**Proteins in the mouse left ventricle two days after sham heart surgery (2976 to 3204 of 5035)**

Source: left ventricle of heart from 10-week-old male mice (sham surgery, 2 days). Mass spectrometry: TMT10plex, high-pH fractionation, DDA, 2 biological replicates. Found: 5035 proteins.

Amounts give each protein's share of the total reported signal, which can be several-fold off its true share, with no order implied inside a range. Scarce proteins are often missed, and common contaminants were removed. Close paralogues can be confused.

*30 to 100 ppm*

| gene name | accession | protein name |
| --- | --- | --- |
| Abcb6 | Q9DC29 | ATP-binding cassette sub-family B member 6 |
| Acap2 | Q6ZQK5 | Arf-GAP with coiled-coil, ANK repeat and PH domain-containing protein 2 |
| Acat2 | Q8CAY6 | Acetyl-CoA acetyltransferase, cytosolic |
| Acsl4 | Q9QUJ7 | Long-chain-fatty-acid--CoA ligase 4 |
| Actl6a | Q9Z2N8 | Actin-like protein 6A |
| Actr3b | Q641P0 | Actin-related protein 3B |
| Adam10 | O35598 | Disintegrin and metalloproteinase domain-containing protein 10 |
| Adgrf5 | G5E8Q8 | Adhesion G protein-coupled receptor F5 |
| Adnp | Q9Z103 | Activity-dependent neuroprotector homeobox protein |
| Akt1s1 | Q9D1F4 | Proline-rich AKT1 substrate 1 |
| Alad | P10518 | Delta-aminolevulinic acid dehydratase |
| Anapc2 | Q8BZQ7 | Anaphase-promoting complex subunit 2 |
| Ankmy2 | Q3TPE9 | Ankyrin repeat and MYND domain-containing protein 2 |
| Ap2s1 | P62743 | AP-2 complex subunit sigma |
| Ap3s2 | Q8BSZ2 | AP-3 complex subunit sigma-2 |
| Apom | Q9Z1R3 | Apolipoprotein M |
| Arf4 | P61750 | ADP-ribosylation factor 4 |
| Arl1 | P61211 | ADP-ribosylation factor-like protein 1 |
| Arpc1b | Q9WV32 | Actin-related protein 2/3 complex subunit 1B |
| Atg7 | Q9D906 | Ubiquitin-like modifier-activating enzyme ATG7 |
| Bclaf1 | Q8K019 | Bcl-2-associated transcription factor 1 |
| Bnip3 | O55003 | BCL2/adenovirus E1B 19 kDa protein-interacting protein 3 |
| C1qa | P98086 | Complement C1q subcomponent subunit A |
| Ca4 | Q64444 | Carbonic anhydrase 4 |
| Ccz1 | Q8C1Y8 | Vacuolar fusion protein CCZ1 homolog |
| Cdk6 | Q64261 | Cyclin-dependent kinase 6 |
| Cds2 | Q99L43 | Phosphatidate cytidylyltransferase 2 |
| Cltb | Q6IRU5 | Clathrin light chain B |
| Cnn2 | Q08093 | Calponin-2 |
| Cnp | P16330 | 2',3'-cyclic-nucleotide 3'-phosphodiesterase |
| Cnpy2 | Q9QXT0 | Protein canopy homolog 2 |
| Col18a1 | P39061 | Collagen alpha-1(XVIII) chain |
| Cpe | Q00493 | Carboxypeptidase E |
| Cpn1 | Q9JJN5 | Carboxypeptidase N catalytic chain |
| Creld2 | Q9CYA0 | Protein disulfide isomerase Creld2 |
| Crlf3 | Q9Z2L7 | Cytokine receptor-like factor 3 |
| Csk | P41241 | Tyrosine-protein kinase CSK |
| Csnk1g3 | Q8C4X2 | Casein kinase I isoform gamma-3 |
| Dad1 | P61804 | Dolichyl-diphosphooligosaccharide--protein glycosyltransferase subunit DAD1 |
| Ddc | O88533 | Aromatic-L-amino-acid decarboxylase |
| Ddo | Q922Z0 | D-aspartate oxidase |
| Ddx42 | Q810A7 | ATP-dependent RNA helicase DDX42 |
| Ddx50 | Q99MJ9 | ATP-dependent RNA helicase DDX50 |
| Dek | Q7TNV0 | Protein DEK |
| Dnase1 | P49183 | Deoxyribonuclease-1 |
| Dsc2 | P55292 | Desmocollin-2 |
| Dtnbp1 | Q91WZ8 | Dysbindin |
| Eef2k | O08796 | Eukaryotic elongation factor 2 kinase |
| Eefsec | Q9JHW4 | Selenocysteine-specific elongation factor |
| Efnb1 | P52795 | Ephrin-B1 |
| Eif2s3y | Q9Z0N2 | Eukaryotic translation initiation factor 2 subunit 3, Y-linked |
| Elmod2 | Q8BGF6 | ELMO domain-containing protein 2 |
| Emd | O08579 | Emerin |
| Emilin1 | Q99K41 | EMILIN-1 |
| Enpp3 | Q6DYE8 | Ectonucleotide pyrophosphatase/phosphodiesterase family member 3 |
| ENSMUSP00000001179.5 | ENSMUSP00000001179.5 | pericentrin (kendrin) |
| ENSMUSP00000002625.8 | ENSMUSP00000002625.8 | uridine-cytidine kinase 1 |
| ENSMUSP00000003044.7 | ENSMUSP00000003044.7 | polynucleotide kinase 3'- phosphatase |
| ENSMUSP00000004097.8 | ENSMUSP00000004097.8 | cut-like homeobox 1 |
| ENSMUSP00000019516.4 | ENSMUSP00000019516.4 | nuclear receptor binding protein 2 |
| ENSMUSP00000020002.7 | ENSMUSP00000020002.7 | ABRA C-terminal like |
| ENSMUSP00000020149.5 | ENSMUSP00000020149.5 | IKBKB interacting protein |
| ENSMUSP00000020649.7 | ENSMUSP00000020649.7 | RAD50 double strand break repair protein |
| ENSMUSP00000024249.3 | ENSMUSP00000024249.3 | peripherin |
| ENSMUSP00000025651.4 | ENSMUSP00000025651.4 | flap structure specific endonuclease 1 |
| ENSMUSP00000025903.5 | ENSMUSP00000025903.5 | ribosomal protein S6 kinase, polypeptide 4 |
| ENSMUSP00000026506.4 | ENSMUSP00000026506.4 | chloride channel, nucleotide-sensitive, 1A |
| ENSMUSP00000029946.7 | ENSMUSP00000029946.7 | Ras-related GTP binding D |
| ENSMUSP00000033818.3 | ENSMUSP00000033818.3 | ATPase, class VI, type 11A |
| ENSMUSP00000034981.7 | ENSMUSP00000034981.7 | 5'-3' exoribonuclease 1 |
| ENSMUSP00000038755.7 | ENSMUSP00000038755.7 | abhydrolase domain containing 14b |
| ENSMUSP00000051248.6 | ENSMUSP00000051248.6 | valosin containing protein (p97)/p47 complex inte |
| ENSMUSP00000051895.6 | ENSMUSP00000051895.6 | glycoprotein 5 (platelet) |
| ENSMUSP00000052262.6 | ENSMUSP00000052262.6 | vesicle-associated membrane protein 7 |
| ENSMUSP00000056715.7 | ENSMUSP00000056715.7 | ataxin 2 |
| ENSMUSP00000060671.9 | ENSMUSP00000060671.9 | TEA domain family member 1 |
| ENSMUSP00000069416.5 | ENSMUSP00000069416.5 | integrin beta 5 |
| ENSMUSP00000070339.7 | ENSMUSP00000070339.7 | junction-mediating and regulatory protein |
| ENSMUSP00000070572.8 | ENSMUSP00000070572.8 | CTAGE family, member 5 |
| ENSMUSP00000072428.7 | ENSMUSP00000072428.7 | amyloid beta (A4) precursor-like protein 2 |
| ENSMUSP00000073697.4 | ENSMUSP00000073697.4 | predicted gene 10094 |
| ENSMUSP00000078469.4 | ENSMUSP00000078469.4 | calcium homeostasis endoplasmic reticulum protei |
| ENSMUSP00000081567.5 | ENSMUSP00000081567.5 | WD repeat domain 11 |
| ENSMUSP00000081745.4 | ENSMUSP00000081745.4 | galactose-1-phosphate uridyl transferase |
| ENSMUSP00000086964.5 | ENSMUSP00000086964.5 | La ribonucleoprotein domain family, member 4 |
| ENSMUSP00000087967.7 | ENSMUSP00000087967.7 | calumenin |
| ENSMUSP00000088254.5 | ENSMUSP00000088254.5 | phosphodiesterase 4D interacting protein (my |
| ENSMUSP00000088680.5 | ENSMUSP00000088680.5 | Rap guanine nucleotide exchange factor (GEF) |
| ENSMUSP00000093615.4 | ENSMUSP00000093615.4 | purine-nucleoside phosphorylase 2 |
| ENSMUSP00000094528.4 | ENSMUSP00000094528.4 | echinoderm microtubule associated protein like |
| ENSMUSP00000099431.5 | ENSMUSP00000099431.5 | acyl-CoA synthetase short-chain family member |
| ENSMUSP00000101408.1 | ENSMUSP00000101408.1 | regulatory solute carrier protein, family 1, |
| ENSMUSP00000105173.2 | ENSMUSP00000105173.2 | versican |
| ENSMUSP00000107513.2 | ENSMUSP00000107513.2 | titin |
| ENSMUSP00000110396.1 | ENSMUSP00000110396.1 | ATP synthase, H+ transporting, mitochondrial F |
| ENSMUSP00000112754.1 | ENSMUSP00000112754.1 | NmrA-like family domain containing 1 |
| ENSMUSP00000114164.1 | ENSMUSP00000114164.1 | splicing factor 3a, subunit 2 |
| ENSMUSP00000140430.1 | ENSMUSP00000140430.1 | dynein, axonemal, heavy chain 7C |
| ENSMUSP00000141542.1 | ENSMUSP00000141542.1 | Rap guanine nucleotide exchange factor (GEF) |
| Epha4 | Q03137 | Ephrin type-A receptor 4 |
| Ephb3 | P54754 | Ephrin type-B receptor 3 |
| Ephb4 | P54761 | Ephrin type-B receptor 4 |
| Epn1 | Q80VP1 | Epsin-1 |
| Fah | P35505 | Fumarylacetoacetase |
| Fnbp1 | Q80TY0 | Formin-binding protein 1 |
| Frmd8 | Q3UFK8 | FERM domain-containing protein 8 |
| Fus | P56959 | RNA-binding protein FUS |
| Gab1 | Q9QYY0 | GRB2-associated-binding protein 1 |
| Gabpb1 | Q00420 | GA-binding protein subunit beta-1 |
| Gcc2 | Q8CHG3 | GRIP and coiled-coil domain-containing protein 2 |
| Gcsh | Q91WK5 | Glycine cleavage system H protein, mitochondrial |
| Gfpt2 | Q9Z2Z9 | Glutamine--fructose-6-phosphate aminotransferase [isomerizing] 2 |
| Ggps1 | Q9WTN0 | Geranylgeranyl pyrophosphate synthase |
| Gigyf2 | Q6Y7W8 | GRB10-interacting GYF protein 2 |
| Gimap8 | Q75N62 | GTPase IMAP family member 8 |
| Glrx | Q9QUH0 | Glutaredoxin-1 |
| Gls | D3Z7P3 | Glutaminase kidney isoform, mitochondrial |
| Grb10 | Q60760 | Growth factor receptor-bound protein 10 |
| Hacd2 | Q9D3B1 | Very-long-chain (3R)-3-hydroxyacyl-CoA dehydratase 2 |
| Hacd3 | Q8K2C9 | Very-long-chain (3R)-3-hydroxyacyl-CoA dehydratase 3 |
| Hsd11b1 | P50172 | 11-beta-hydroxysteroid dehydrogenase 1 |
| Hsd17b7 | O88736 | 3-keto-steroid reductase/17-beta-hydroxysteroid dehydrogenase 7 |
| Il1rap | Q61730 | Interleukin-1 receptor accessory protein |
| Ilf2 | Q9CXY6 | Interleukin enhancer-binding factor 2 |
| Kcnj5 | P48545 | G protein-activated inward rectifier potassium channel 4 |
| Kcnq1 | P97414 | Potassium voltage-gated channel subfamily KQT member 1 |
| Kpna6 | O35345 | Importin subunit alpha-7 |
| Kras | P32883 | GTPase KRas |
| Lamtor2 | Q9JHS3 | Ragulator complex protein LAMTOR2 |
| Larp7 | Q05CL8 | La-related protein 7 |
| Las1l | A2BE28 | Ribosomal biogenesis protein LAS1L |
| Lcat | P16301 | Phosphatidylcholine-sterol acyltransferase |
| Lmf1 | Q3U3R4 | Lipase maturation factor 1 |
| Lpcat1 | Q3TFD2 | Lysophosphatidylcholine acyltransferase 1 |
| Lrsam1 | Q80ZI6 | E3 ubiquitin-protein ligase LRSAM1 |
| Lsm8 | Q6ZWM4 | U6 snRNA-associated Sm-like protein LSm8 |
| Luzp1 | Q8R4U7 | Leucine zipper protein 1 |
| Map4k2 | Q61161 | Mitogen-activated protein kinase kinase kinase kinase 2 |
| Marchf5 | Q3KNM2 | E3 ubiquitin-protein ligase MARCHF5 |
| Mbnl1 | Q9JKP5 | Muscleblind-like protein 1 |
| Mcu | Q3UMR5 | Calcium uniporter protein, mitochondrial |
| Mgat1 | P27808 | Alpha-1,3-mannosyl-glycoprotein 2-beta-N-acetylglucosaminyltransferase |
| Mrpl12 | Q9DB15 | Large ribosomal subunit protein bL12m |
| Mrps14 | Q9CR88 | Small ribosomal subunit protein uS14m |
| Mrps18b | Q99N84 | Small ribosomal subunit protein mS40 |
| Msrb2 | Q78J03 | Methionine-R-sulfoxide reductase B2, mitochondrial |
| Naa35 | Q6PHQ8 | N-alpha-acetyltransferase 35, NatC auxiliary subunit |
| Ncdn | Q9Z0E0 | Neurochondrin |
| Nck1 | Q99M51 | SH2/SH3 adapter protein Nck1 |
| Nelfb | Q8C4Y3 | Negative elongation factor B |
| Nid2 | O88322 | Nidogen-2 |
| Nme3 | Q9WV85 | Nucleoside diphosphate kinase 3 |
| Nufip2 | Q5F2E7 | FMR1-interacting protein NUFIP2 |
| Nup107 | Q8BH74 | Nuclear pore complex protein Nup107 |
| Ocrl | Q6NVF0 | Inositol polyphosphate 5-phosphatase OCRL |
| Osgepl1 | Q6PEB4 | tRNA N6-adenosine threonylcarbamoyltransferase, mitochondrial |
| P3h1 | Q3V1T4 | Prolyl 3-hydroxylase 1 |
| Pank1 | Q8K4K6 | Pantothenate kinase 1 |
| Papss2 | O88428 | Bifunctional 3'-phosphoadenosine 5'-phosphosulfate synthase 2 |
| Parp12 | Q8BZ20 | Protein mono-ADP-ribosyltransferase PARP12 |
| Parp9 | Q8CAS9 | Protein mono-ADP-ribosyltransferase PARP9 |
| Pcna | P17918 | Proliferating cell nuclear antigen |
| Pdcd4 | Q61823 | Programmed cell death protein 4 |
| Pde3a | Q9Z0X4 | cGMP-inhibited 3',5'-cyclic phosphodiesterase 3A |
| Pofut2 | Q8VHI3 | GDP-fucose protein O-fucosyltransferase 2 |
| Poglut2 | Q9JHP7 | Protein O-glucosyltransferase 2 |
| Pten | O08586 | Phosphatidylinositol 3,4,5-trisphosphate 3-phosphatase and dual-specificity protein phosphatase PTEN |
| Ptms | Q9D0J8 | Parathymosin |
| Ptpn2 | Q06180 | Tyrosine-protein phosphatase non-receptor type 2 |
| Puf60 | Q3UEB3 | Poly(U)-binding-splicing factor PUF60 |
| Pum1 | Q80U78 | Pumilio homolog 1 |
| Rangap1 | P46061 | Ran GTPase-activating protein 1 |
| Rbfox2 | Q8BP71 | RNA binding protein fox-1 homolog 2 |
| Rbm20 | Q3UQS8 | RNA-binding protein 20 |
| Rbms2 | Q8VC70 | RNA-binding motif, single-stranded-interacting protein 2 |
| Rcn2 | Q8BP92 | Reticulocalbin-2 |
| Rnf31 | Q924T7 | E3 ubiquitin-protein ligase RNF31 |
| Rpa1 | Q8VEE4 | Replication protein A 70 kDa DNA-binding subunit |
| Sbk1 | Q8QZX0 | Serine/threonine-protein kinase SBK1 |
| Sdcbp | O08992 | Syntenin-1 |
| Sdhaf2 | Q8C6I2 | Succinate dehydrogenase assembly factor 2, mitochondrial |
| Sec13 | Q9D1M0 | Protein SEC13 homolog |
| Selenot | P62342 | Thioredoxin reductase-like selenoprotein T |
| Serac1 | Q3U213 | Protein SERAC1 |
| Serpina10 | Q8R121 | Protein Z-dependent protease inhibitor |
| Slc25a29 | Q8BL03 | Mitochondrial basic amino acids transporter |
| Smim12 | Q78RX3 | Small integral membrane protein 12 |
| Smpdl3a | P70158 | Cyclic GMP-AMP phosphodiesterase SMPDL3A |
| Snrpd1 | P62315 | Small nuclear ribonucleoprotein Sm D1 |
| Spin1 | Q61142 | Spindlin-1 |
| Srebf2 | Q3U1N2 | Sterol regulatory element-binding protein 2 |
| Stn1 | Q8K2X3 | CST complex subunit STN1 |
| Strip1 | Q8C079 | Striatin-interacting protein 1 |
| Stx18 | Q8VDS8 | Syntaxin-18 |
| Svil | Q8K4L3 | Supervillin |
| Sympk | Q80X82 | Symplekin |
| Synm | Q70IV5 | Synemin |
| Synrg | Q5SV85 | Synergin gamma |
| Syp | Q62277 | Synaptophysin |
| Sypl1 | O09117 | Synaptophysin-like protein 1 |
| Tecpr1 | Q80VP0 | Tectonin beta-propeller repeat-containing protein 1 |
| Tefm | Q5SSK3 | Transcription elongation factor, mitochondrial |
| Tgoln1 | Q62313 | Trans-Golgi network integral membrane protein 1 |
| Thumpd3 | P97770 | tRNA (guanine(6)-N(2))-methyltransferase THUMP3 |
| Timm29 | Q8BGX2 | Mitochondrial import inner membrane translocase subunit Tim29 |
| Tmco1 | Q921L3 | Calcium load-activated calcium channel |
| Tmem205 | Q91XE8 | Transmembrane protein 205 |
| Tmem230 | Q8CIB6 | Transmembrane protein 230 |
| Tmem63b | Q3TWI9 | Mechanosensitive cation channel TMEM63B |
| Trappc11 | B2RXC1 | Trafficking protein particle complex subunit 11 |
| Trim47 | Q8C0E3 | E3 ubiquitin-protein ligase TRIM47 |
| Txnip | Q8BG60 | Thioredoxin-interacting protein |
| Uap1l1 | Q3TW96 | UDP-N-acetylhexosamine pyrophosphorylase-like protein 1 |
| Uba7 | Q9DBK7 | Ubiquitin-like modifier-activating enzyme 7 |
| Ube3c | Q80U95 | Ubiquitin-protein ligase E3C |
| Ubfd1 | Q78JW9 | Ubiquitin domain-containing protein UBFD1 |
| Ubr2 | Q6WKZ8 | E3 ubiquitin-protein ligase UBR2 |
| Ufm1 | P61961 | Ubiquitin-fold modifier 1 |
| Uqcc5 | Q8C1Q6 | Ubiquinol-cytochrome c reductase complex assembly factor 5 |
| Uqcrh | P99028 | Cytochrome b-c1 complex subunit 6, mitochondrial |
| Urgcp | Q5NCI0 | Up-regulator of cell proliferation |
| Use1 | Q9CQ56 | Vesicle transport protein USE1 |
| Usp39 | Q3TIX9 | Ubiquitin carboxyl-terminal hydrolase 39 |
| Vps45 | P97390 | Vacuolar protein sorting-associated protein 45 |
| Wapl | Q65Z40 | Wings apart-like protein homolog |
| Washc1 | Q8VDD8 | WASH complex subunit 1 |
| Wdr13 | Q91V09 | WD repeat-containing protein 13 |
| Wdr26 | Q8C6G8 | WD repeat-containing protein 26 |
| Wdr7 | Q920I9 | WD repeat-containing protein 7 |